# Kcna2 (Potassium voltage-gated channel subfamily A member 2), Mus musculus [P63141]

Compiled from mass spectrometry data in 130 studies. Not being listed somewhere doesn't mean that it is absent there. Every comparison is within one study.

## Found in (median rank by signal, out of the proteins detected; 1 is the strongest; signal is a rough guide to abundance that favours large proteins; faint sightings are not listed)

corpus callosum: #740 of 5100 (2 studies, 700 to 780)
thalamus: #1100 of 5200 (2 studies, 700 to 1600)
ventral mesencephalon: #650 of 1500 (1 study)
ventral tegmental area: #1000 of 3200 (1 study)
spinal cord: #1100 of 3400 (4 studies, 690 to 2000)
medial forebrain bundle: #710 of 1500 (1 study)
frontal cortex: #1400 of 5400 (2 studies, 750 to 2000)
medial prefrontal cortex: #920 of 2400 (1 study)
caudate putamen: #740 of 1500 (1 study)
brain: #1500 of 5400 (31 studies, middle half 1100 to 2100)
cerebral cortex: #1500 of 4800 (14 studies, middle half 1200 to 2400)
cortex: #1400 of 4200 (3 studies, 1100 to 4200)
dentate gyrus: #1600 of 4700 (1 study)
nucleus accumbens: #1400 of 3400 (2 studies, 800 to 2100)
mast cells: #2100 of 6600 (1 study)
hippocampus: #1800 of 4700 (24 studies, middle half 1300 to 2500)
cerebellum: #1600 of 3600 (7 studies, 560 to 3100)
striatum: #2000 of 5700 (7 studies, 670 to 4400)
prefrontal cortex: #2400 of 6200 (3 studies, 1600 to 2800)
hypothalamus: #2100 of 3900 (7 studies, 1000 to 3700)
sciatic nerve: #2800 of 6700 (4 studies, 2100 to 3300)
astrocytes: #3000 of 6200 (1 study)
dorsal root ganglion: #3600 of 7900 (3 studies, 2700 to 3800)
forebrain: #3600 of 7600 (1 study)
retina: #3700 of 7300 (1 study)
splenic red pulp macrophages: #3600 of 6400 (1 study)
hippocampal graft (Homo sapiens with Mus musculus): #5200 of 7600 (1 study)

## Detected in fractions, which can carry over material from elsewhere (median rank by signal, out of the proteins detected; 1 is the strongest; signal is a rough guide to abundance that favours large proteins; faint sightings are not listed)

brain and spinal cord, myelin: #130 of 4400 (1 study)
striatum, extracellular vesicles: #130 of 790 (1 study)
striatum, synaptosomes: #640 of 7800 (1 study)
brain, myelin: #240 of 1100 (2 studies, 140 to 350)
cerebellum, synaptic membranes: #480 of 3000 (1 study)
hippocampus, synaptic membranes: #480 of 2900 (1 study)
brain, extracellular vesicles: #500 of 2900 (2 studies, 410 to 590)
brain, synaptic vesicles: #730 of 3100 (1 study)
prefrontal cortex, synaptic membranes: #740 of 3100 (1 study)
spinal cord, insoluble fraction: #840 of 3800 (1 study)
synaptosomes: #780 of 3000 (1 study)
cerebral cortex, synaptosomes: #1300 of 8100 (1 study)
hippocampus, P2 membrane fraction: #830 of 2900 (1 study)
striatum, synaptic membranes: #840 of 3000 (1 study)
hippocampus, synaptosomes: #1200 of 5600 (2 studies, 700 to 1700)
brain, synaptoneurosomes: #1100 of 4300 (1 study)
cerebral cortex, synaptoneurosomes: #1700 of 8600 (1 study)

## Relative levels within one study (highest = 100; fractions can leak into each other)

brain 100, liver 14, kidney 10
dorsal spinal cord 100, sciatic nerve 47, dorsal root ganglion 23
tectum 100, cerebellum 73, striatum 59, frontal cortex 58, down to hippocampus 34

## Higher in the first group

4 weeks vs 1 week of age — brain of C57BL/6J mice — 9.2× (n=9)
IL-4 vs untreated — cultured primary mouse mast cells — 1.5× (n=4)
IgE and IL-4 vs untreated — cultured primary mouse mast cells — 1.9× (n=4)

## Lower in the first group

lysolecithin lesion at 14 dpi vs no injection — corpus callosum of mice — 1.6× (n=5)
spared nerve injury vs sham surgery, 14 days after — sciatic nerve of 4-week-old female mice — 2.3× (n=5)
spared nerve injury vs sham surgery, 14 days after — sciatic nerve of 4-week-old male mice — 2.3× (n=6)
R6/2 vs non-carrier, both with astrocyte-targeted ZFP — striatum of mice — 1.8× (n=3)

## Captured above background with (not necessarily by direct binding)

Advillin-Cre TurboID vs Cre-negative control, both given biotin water — streptavidin pull-downs from L3-L5 dorsal root ganglia of adult mice fed biotin water — 6.6× (n=8)
PSD95 intrabody-TurboID vs control TurboID, wild-type mice, 1 month — biotinylated proteins captured from hippocampal CA1 pyramidal neurons of mice — 3.8× (n=4)
PSD95 intrabody-TurboID vs control TurboID, AppNL-G-F mice, 1 month — biotinylated proteins captured from hippocampal CA1 pyramidal neurons of mice — 6× (n=4)
PSD95 intrabody-TurboID vs control TurboID, wild-type mice, 6 months — biotinylated proteins captured from hippocampal CA1 pyramidal neurons of mice — 4.3× (n=4)
PSD95 intrabody-TurboID vs control TurboID, AppNL-G-F mice, 6 months — biotinylated proteins captured from hippocampal CA1 pyramidal neurons of mice — 3.8× (n=4); this study has 3 more such comparisons
PSD95-FLAG pull-down vs no-FLAG control — anti-FLAG pull-downs from hippocampus of P150 mice — quantified only in P150 hippocampus WT (n=3)
PSD-targeted TurboID vs no TurboID — streptavidin pull-downs from somatosensory cortex of Tlx3-Cre mice (layer 5 IT neurons) — 4.6× (n=2)
PSD-targeted TurboID vs cytoplasmic TurboID — streptavidin pull-downs from somatosensory cortex of Tlx3-Cre mice (layer 5 IT neurons) — 4.7× (n=3)
PSD-targeted TurboID vs no TurboID — streptavidin pull-downs from somatosensory cortex of Sim1-Cre mice (layer 5 PT neurons) — 4.1× (n=2)
PSD-targeted TurboID vs cytoplasmic TurboID — streptavidin pull-downs from somatosensory cortex of Sim1-Cre mice (layer 5 PT neurons) — 2.6× (n=3)

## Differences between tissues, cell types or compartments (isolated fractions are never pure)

isolated brain endothelial cells vs full brain tissue — Mus musculus — quantified only in Full brain (n=4)
dorsal spinal cord vs dorsal root ganglia — Mus musculus — 4.4× higher (n=6)
hippocampus vs cerebral cortex — Mus musculus — 2.1× lower (n=16)
kidney vs brain — Mus musculus — 9.9× lower (n=2)
liver vs brain — Mus musculus — 7× lower (n=2)

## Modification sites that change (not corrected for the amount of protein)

S447+S449 phosphorylation (P63141): TrkC D240A;D242A knock-in vs wild type — cortex of 4-6 week-old mice — 1.4× lower (n=4)